Title: 2-Butenoylglycine

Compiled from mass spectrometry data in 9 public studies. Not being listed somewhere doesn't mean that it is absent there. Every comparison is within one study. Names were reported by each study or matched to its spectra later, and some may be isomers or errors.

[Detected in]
* blood plasma (Homo sapiens) | 3 studies
* blood plasma (Mus musculus) | 3 studies
* urine (Homo sapiens) | 2 studies
* blood plasma (Mus musculus with Plasmodium chabaudi) | 1 study
* blood plasma (Rattus norvegicus) | 1 study